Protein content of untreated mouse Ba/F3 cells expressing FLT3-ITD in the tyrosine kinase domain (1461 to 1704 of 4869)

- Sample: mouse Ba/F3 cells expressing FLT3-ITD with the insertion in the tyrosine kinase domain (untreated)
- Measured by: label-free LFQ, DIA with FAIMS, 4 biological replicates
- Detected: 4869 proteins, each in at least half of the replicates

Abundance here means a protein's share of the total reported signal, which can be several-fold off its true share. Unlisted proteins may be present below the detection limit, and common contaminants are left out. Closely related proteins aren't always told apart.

rank,symbol,name,abundance (ppm)
1461,Trrap,Transformation/transcription domain-associated protein,94
1462,Lypla1,Acyl-protein thioesterase 1,94
1463,Hsdl1,Inactive hydroxysteroid dehydrogenase-like protein 1,94
1464,Lgals3bp,Galectin-3-binding protein,94
1465,Adnp,Activity-dependent neuroprotector homeobox protein,94
1466,Rock1,Rho-associated protein kinase 1,94
1467,Dnajc9,DnaJ homolog subfamily C member 9,94
1468,Papola,Poly(A) polymerase alpha,94
1469,Strbp,Spermatid perinuclear RNA-binding protein,94
1470,Papss1,Bifunctional 3'-phosphoadenosine 5'-phosphosulfate synthase 1,94
1471,Mrps6,Small ribosomal subunit protein bS6m,94
1472,Exosc7,Exosome complex exonuclease RRP42,94
1473,Rab18,Ras-related protein Rab-18,93
1474,Pdhb,"Pyruvate dehydrogenase E1 component subunit beta, mitochondrial",93
1475,Plekha2,Pleckstrin homology domain-containing family A member 2,93
1476,Nup188,Nucleoporin NUP188,93
1477,Pgrmc1,Membrane-associated progesterone receptor component 1,93
1478,Sart3,"Spliceosome associated factor 3, U4/U6 recycling protein",92
1479,Tsr1,Pre-rRNA-processing protein TSR1 homolog,92
1480,Cyb5a,Cytochrome b5,92
1481,Smarcb1,SWI/SNF-related matrix-associated actin-dependent regulator of chromatin subfamily B member 1,92
1482,Flii,Protein flightless-1 homolog,92
1483,Rbm28,RNA-binding protein 28,92
1484,Sacm1l,Phosphatidylinositol-3-phosphatase SAC1,92
1485,Emc8,ER membrane protein complex subunit 8,92
1486,Gnb1,Guanine nucleotide-binding protein G(I)/G(S)/G(T) subunit beta-1,92
1487,Ahctf1,Protein ELYS,92
1488,Clpp,"ATP-dependent Clp protease proteolytic subunit, mitochondrial",91
1489,Irak3,Interleukin-1 receptor-associated kinase 3,91
1490,Vps13a,Intermembrane lipid transfer protein VPS13A,91
1491,Carm1,Histone-arginine methyltransferase CARM1,91
1492,Vwa5a,von Willebrand factor A domain-containing protein 5A,91
1493,Dpy30,Protein dpy-30 homolog,91
1494,Oga,Protein O-GlcNAcase,91
1495,Tpx2,Targeting protein for Xklp2,91
1496,Nmral1,NmrA-like family domain-containing protein 1,91
1497,Nedd4l,E3 ubiquitin-protein ligase NEDD4-like,91
1498,Mtdh,Protein LYRIC,91
1499,Acot9/Acot10,"Acyl-coenzyme A thioesterase 9, mitochondrial",91
1500,Dnajc13,DnaJ heat shock protein family (Hsp40) member C13,91
1501,Erh,Enhancer of rudimentary homolog,91
1502,Hdhd2,Haloacid dehalogenase-like hydrolase domain-containing protein 2,91
1503,Qdpr,Dihydropteridine reductase,91
1504,Mapkapk2,MAP kinase-activated protein kinase 2,90
1505,Pqbp1,Polyglutamine-binding protein 1,90
1506,Dnttip2,Deoxynucleotidyltransferase terminal-interacting protein 2,90
1507,Ubxn1,UBX domain-containing protein 1,90
1508,Dis3l2,DIS3-like exonuclease 2,90
1509,Gapvd1,GTPase-activating protein and VPS9 domain-containing protein 1,90
1510,Ndufs2,"NADH dehydrogenase [ubiquinone] iron-sulfur protein 2, mitochondrial",90
1511,Sub1,Activated RNA polymerase II transcriptional coactivator p15,90
1512,Wbp11,WW domain-binding protein 11,90
1513,Arl1,ADP-ribosylation factor-like protein 1,90
1514,Phf5a,PHD finger-like domain-containing protein 5A,89
1515,Pgm2,Phosphopentomutase,89
1516,Nfkb2,Nuclear factor NF-kappa-B p100 subunit,89
1517,Txndc12,Thioredoxin domain-containing protein 12,89
1518,Atp5pf,"ATP synthase peripheral stalk subunit F6, mitochondrial",89
1519,Aatf,Protein AATF,89
1520,Scaf8,SR-related and CTD-associated factor 8,89
1521,Ppp5c,Serine/threonine-protein phosphatase 5,89
1522,Fam107b,Protein FAM107B,89
1523,Dync1i2,Cytoplasmic dynein 1 intermediate chain 2,89
1524,Prpsap1,Phosphoribosyl pyrophosphate synthase-associated protein 1,89
1525,Ciapin1,Anamorsin,89
1526,Bccip,BRCA2 and CDKN1A-interacting protein,89
1527,Arpc5l,Actin-related protein 2/3 complex subunit 5-like protein,89
1528,Srrm1,Serine/arginine repetitive matrix protein 1,88
1529,Ptk2b,Protein-tyrosine kinase 2-beta,88
1530,Add3,Gamma-adducin,88
1531,Ube4b,Ubiquitin conjugation factor E4 B,88
1532,Ctcf,Transcriptional repressor CTCF,88
1533,Grn,Progranulin,88
1534,Vps26b,Vacuolar protein sorting-associated protein 26B,88
1535,Gphn,Gephyrin,88
1536,Dbnl,Drebrin-like protein,88
1537,Mettl26,Methyltransferase-like 26,88
1538,Ndufv3,NADH:ubiquinone oxidoreductase core subunit V3,88
1539,Wdr5,WD repeat-containing protein 5,88
1540,Apeh,Acylamino-acid-releasing enzyme,88
1541,Usp15,Ubiquitin carboxyl-terminal hydrolase 15,87
1542,Pnkp,Bifunctional polynucleotide phosphatase/kinase,87
1543,Kif4,Chromosome-associated kinesin KIF4,87
1544,Uqcrq,Cytochrome b-c1 complex subunit 8,87
1545,Arid1a,AT-rich interactive domain-containing protein 1A,87
1546,Prim1,DNA primase small subunit,87
1547,Hmgb3,High mobility group protein B3,87
1548,Adi1,Acireductone dioxygenase,87
1549,Agl,Glycogen debranching enzyme,87
1550,Ncaph,Condensin complex subunit 2,87
1551,Isy1,Pre-mRNA-splicing factor ISY1 homolog,87
1552,Ppp6c,Serine/threonine-protein phosphatase 6 catalytic subunit,86
1553,Wdr18,WD repeat-containing protein 18,86
1554,Adprh,ADP-ribosylhydrolase ARH1,86
1555,Sec23ip,SEC23-interacting protein,86
1556,Agk,"Acylglycerol kinase, mitochondrial",86
1557,Plpbp,Pyridoxal phosphate homeostasis protein,86
1558,Sel1l,Protein sel-1 homolog 1,86
1559,Snx27,Sorting nexin-27,86
1560,Sar1b,Small COPII coat GTPase SAR1B,85
1561,Anapc1,Anaphase-promoting complex subunit 1,85
1562,Cd2ap,CD2-associated protein,85
1563,Arih1,E3 ubiquitin-protein ligase ARIH1,85
1564,Ndufa13,NADH dehydrogenase [ubiquinone] 1 alpha subcomplex subunit 13,85
1565,Cd47,Leukocyte surface antigen CD47,85
1566,Apmap,Adipocyte plasma membrane-associated protein,85
1567,Rif1,Telomere-associated protein RIF1,85
1568,Efl1,Elongation factor-like GTPase 1,85
1569,Seh1l,Nucleoporin SEH1,85
1570,Cdc16,Cell division cycle protein 16 homolog,85
1571,Dhx29,ATP-dependent RNA helicase DHX29,85
1572,Pcyox1l,Prenylcysteine oxidase 1-like,84
1573,Nup54,Nuclear pore complex protein Nup54,84
1574,Lpxn,Leupaxin,84
1575,Asrgl1,Isoaspartyl peptidase/L-asparaginase,84
1576,Ap3b1,AP-3 complex subunit beta-1,84
1577,Fam3c,Protein FAM3C,84
1578,Znf638,Zinc finger protein 638,84
1579,Atrx,Transcriptional regulator ATRX,84
1580,Celf1,CUGBP Elav-like family member 1,84
1581,Epb41l2,Band 4.1-like protein 2,84
1582,Poldip3,Polymerase delta-interacting protein 3,84
1583,Nop16,Nucleolar protein 16,83
1584,Sephs1,"Selenide, water dikinase 1",83
1585,Ankrd44,Serine/threonine-protein phosphatase 6 regulatory ankyrin repeat subunit B,83
1586,Arfgef1,Brefeldin A-inhibited guanine nucleotide-exchange protein 1,83
1587,Kyat3,Kynurenine--oxoglutarate transaminase 3,83
1588,Creg1,Protein CREG1,83
1589,Ufsp2,Ufm1-specific protease 2,83
1590,Ncstn,Nicastrin,83
1591,Ssu72,RNA polymerase II subunit A C-terminal domain phosphatase SSU72,83
1592,Dbi,Acyl-CoA-binding protein,83
1593,Dnaja3,"DnaJ homolog subfamily A member 3, mitochondrial",83
1594,Ipo8,Importin-8,83
1595,Ctr9,RNA polymerase-associated protein CTR9 homolog,83
1596,Polr1a,DNA-directed RNA polymerase I subunit RPA1,83
1597,Dnajc2,DnaJ homolog subfamily C member 2,83
1598,Crnkl1,Crooked neck-like protein 1,83
1599,Tubb6,Tubulin beta-6 chain,82
1600,Lsg1,Large subunit GTPase 1 homolog,82
1601,Mrps22,Small ribosomal subunit protein mS22,82
1602,Dlat,"Dihydrolipoyllysine-residue acetyltransferase component of pyruvate dehydrogenase complex, mitochondrial",82
1603,Man2b2,Epididymis-specific alpha-mannosidase,82
1604,Yy1,Transcriptional repressor protein YY1,82
1605,Ndufs5,NADH dehydrogenase [ubiquinone] iron-sulfur protein 5,82
1606,Plod3,Multifunctional procollagen lysine hydroxylase and glycosyltransferase LH3,82
1607,Hpf1,Histone PARylation factor 1,82
1608,Drg2,Developmentally-regulated GTP-binding protein 2,82
1609,Pbdc1,Protein PBDC1,81
1610,Rps24,Small ribosomal subunit protein eS24,81
1611,Nifk,MKI67 FHA domain-interacting nucleolar phosphoprotein,81
1612,Eif4ebp2,Eukaryotic translation initiation factor 4E-binding protein 2,81
1613,Rnps1,RNA-binding protein with serine-rich domain 1,81
1614,Ube2c,Ubiquitin-conjugating enzyme E2 C,81
1615,Acadm,"Medium-chain specific acyl-CoA dehydrogenase, mitochondrial",81
1616,Gfus,GDP-L-fucose synthase,81
1617,Cstf3,Cleavage stimulation factor subunit 3,81
1618,Dcaf1,DDB1- and CUL4-associated factor 1,81
1619,Rpa3,Replication protein A 14 kDa subunit,81
1620,Rfc2,Replication factor C subunit 2,81
1621,Tmem214,Transmembrane protein 214,81
1622,S100a10,Protein S100-A10,80
1623,Brd2,Bromodomain-containing protein 2,80
1624,Fryl,FRY like transcription coactivator,80
1625,Ccdc25,Coiled-coil domain-containing protein 25,80
1626,Tomm22,Mitochondrial import receptor subunit TOM22 homolog,80
1627,Acaa2,"3-ketoacyl-CoA thiolase, mitochondrial",80
1628,Nfs1,Cysteine desulfurase,80
1629,Riox2,Ribosomal oxygenase 2,80
1630,Dtymk,Thymidylate kinase,80
1631,Itsn2,Intersectin-2,80
1632,Ap3d1,AP-3 complex subunit delta-1,80
1633,Eif4e2,Eukaryotic translation initiation factor 4E type 2,80
1634,Chd1,Chromodomain-helicase-DNA-binding protein 1,79
1635,Rnaseh2a,Ribonuclease H2 subunit A,79
1636,Dglucy,"D-glutamate cyclase, mitochondrial",79
1637,N4bp2,NEDD4-binding protein 2-like 2,79
1638,Prmt7,Protein arginine N-methyltransferase 7,79
1639,Utp18,U3 small nucleolar RNA-associated protein 18 homolog,79
1640,Snrpf,Small nuclear ribonucleoprotein F,79
1641,Xab2,Pre-mRNA-splicing factor SYF1,79
1642,Gmip,GEM-interacting protein,79
1643,Mrps9,Small ribosomal subunit protein uS9m,79
1644,Pelp1,"Proline-, glutamic acid- and leucine-rich protein 1",78
1645,Srp9,Signal recognition particle 9 kDa protein,78
1646,Pbrm1,Protein polybromo-1,78
1647,Scly,Selenocysteine lyase,78
1648,Lig3,DNA ligase 3,78
1649,Vcpip1,Deubiquitinating protein VCPIP1,78
1650,Ppp1r8,Nuclear inhibitor of protein phosphatase 1,77
1651,Anapc2,Anaphase-promoting complex subunit 2,77
1652,Spcs3,Signal peptidase complex subunit 3,77
1653,Timm9,Mitochondrial import inner membrane translocase subunit Tim9,77
1654,Tmx3,Protein disulfide-isomerase TMX3,77
1655,Pam16,Mitochondrial import inner membrane translocase subunit TIM16,77
1656,Abcc1,Multidrug resistance-associated protein 1,77
1657,Commd2,COMM domain-containing protein 2,76
1658,Parvg,Gamma-parvin,76
1659,Sdad1,Protein SDA1 homolog,76
1660,Ncf2,Neutrophil cytosol factor 2,76
1661,Stub1,E3 ubiquitin-protein ligase CHIP,76
1662,Ctdp1,RNA polymerase II subunit A C-terminal domain phosphatase,76
1663,Pde12,"2',5'-phosphodiesterase 12",76
1664,Ddx24,ATP-dependent RNA helicase DDX24,76
1665,Git2,ARF GTPase-activating protein GIT2,76
1666,Golgb1,Golgin B1,76
1667,Galnt7,N-acetylgalactosaminyltransferase 7,76
1668,Eefsec,Selenocysteine-specific elongation factor,76
1669,Pecam1,Platelet endothelial cell adhesion molecule,76
1670,Arhgef6,Rho guanine nucleotide exchange factor 6,76
1671,Nnt,"NAD(P) transhydrogenase, mitochondrial",75
1672,Wdr77,Methylosome protein WDR77,75
1673,Mtch2,Mitochondrial carrier homolog 2,75
1674,Znf207,BUB3-interacting and GLEBS motif-containing protein ZNF207,75
1675,Ufl1,E3 UFM1-protein ligase 1,75
1676,Usp24,Ubiquitin carboxyl-terminal hydrolase 24,75
1677,Eps15,Epidermal growth factor receptor substrate 15,75
1678,Nsdhl,"Sterol-4-alpha-carboxylate 3-dehydrogenase, decarboxylating",75
1679,Wdr82,WD repeat-containing protein 82,75
1680,Ftsj3,pre-rRNA 2'-O-ribose RNA methyltransferase FTSJ3,75
1681,Taok3,Serine/threonine-protein kinase TAO3,74
1682,Thoc1,THO complex subunit 1,74
1683,Ndufs6,"NADH dehydrogenase [ubiquinone] iron-sulfur protein 6, mitochondrial",74
1684,Ncf1,Neutrophil cytosol factor 1,74
1685,Pspc1,Paraspeckle component 1,74
1686,Spr,Sepiapterin reductase,74
1687,Srsf9,Serine/arginine-rich splicing factor 9,74
1688,Prodh,"Proline dehydrogenase 1, mitochondrial",74
1689,Eif2b4,Translation initiation factor eIF2B subunit delta,74
1690,Lsm3,U6 snRNA-associated Sm-like protein LSm3,74
1691,Wnk1,Serine/threonine-protein kinase WNK1,74
1692,Polr1e,DNA-directed RNA polymerase I subunit RPA49,73
1693,Cox15,Heme A synthase COX15,73
1694,Pik3cg,"Phosphatidylinositol 4,5-bisphosphate 3-kinase catalytic subunit gamma isoform",73
1695,Sord,Sorbitol dehydrogenase,73
1696,Pals2,Protein PALS2,73
1697,Glyr1,Cytokine-like nuclear factor N-PAC,73
1698,Adam10,Disintegrin and metalloproteinase domain-containing protein 10,73
1699,Uba3,NEDD8-activating enzyme E1 catalytic subunit,73
1700,P10404,MLV-related proviral Env polyprotein,73
1701,Lss,Lanosterol synthase,73
1702,Atp1a3,Sodium/potassium-transporting ATPase subunit alpha-3,73
1703,Ccdc22,Coiled-coil domain-containing protein 22,73
1704,Gda,Guanine deaminase,72